# EARP and GARP complex-interacting protein 1 (Eipr1) in Rattus norvegicus

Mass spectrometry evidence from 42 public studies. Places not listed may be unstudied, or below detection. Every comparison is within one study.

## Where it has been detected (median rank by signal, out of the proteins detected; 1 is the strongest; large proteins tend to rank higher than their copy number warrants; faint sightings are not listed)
cerebral cortex; no. 860 of 3900 (1 study)
cultured neuronal cells; no. 1400 of 6300 (1 study)
cerebellar white matter; no. 1300 of 4900 (1 study)
cerebellum molecular layer; no. 1400 of 5100 (1 study)
lateral septum; no. 1200 of 3800 (1 study)
spinal cord; no. 1600 of 6200 (3 studies, 1200 to 3200)
frontal cortex; no. 1500 of 5800 (2 studies, 930 to 2100)
PC12 cells; no. 1200 of 2900 (2 studies, 920 to 1400)
medial amygdala; no. 1600 of 4500 (1 study)
visual cortex; no. 1100 of 1900 (1 study)
hippocampus; no. 1800 of 4800 (7 studies, 1100 to 2500)
NR8383 cells; no. 2100 of 6000 (1 study)
INS-1E cells; no. 2900 of 10000 (1 study)
testis; no. 2000 of 4200 (2 studies, 1600 to 2400)
submandibular gland; no. 2100 of 4700 (1 study)
thymus; no. 2000 of 3800 (1 study)
nucleus accumbens; no. 2800 of 5900 (2 studies, 1400 to 4100)
brain; no. 1900 of 2800 (5 studies, 1400 to 2900)
heart primordium; no. 3200 of 7200 (1 study)
bone marrow mesenchymal stromal cells; no. 3300 of 7300 (1 study)
neocortex; no. 2200 of 3300 (1 study)
kidney; no. 3400 of 7300 (3 studies, 2900 to 4400)
cortical neurons; no. 2700 of 4700 (1 study)
neurointermediate lobe of pituitary; no. 3500 of 7400 (2 studies, 3200 to 3700)
primitive heart tube; no. 3500 of 7100 (1 study)
kidney tubules; no. 3200 of 5900 (1 study)
glomerulus; no. 3300 of 6200 (1 study)
lung; no. 3800 of 7600 (2 studies, 3200 to 4400)
INS-1 cells; no. 3000 of 4600 (1 study)
cardiomyocytes; no. 3800 of 5500 (1 study)

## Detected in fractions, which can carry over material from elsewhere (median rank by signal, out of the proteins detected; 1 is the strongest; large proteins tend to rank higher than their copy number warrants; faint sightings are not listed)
INS-1E cells, cytoplasm; no. 1300 of 6800 (1 study)

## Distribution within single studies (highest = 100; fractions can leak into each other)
testis 100, kidney 69, lung 55, skeletal muscle 37
fractions of INS-1E cells: cytoplasm 100, whole 31, membranes 7, nucleus 6

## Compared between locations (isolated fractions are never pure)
Rattus norvegicus INS-1E cells; cytoplasm vs total lysate: 2.4x higher (n=3)
Rattus norvegicus INS-1E cells; membrane fraction vs total lysate: 5.7x lower (n=3)
Rattus norvegicus INS-1E cells; nucleus vs total lysate: 5.6x lower (n=3)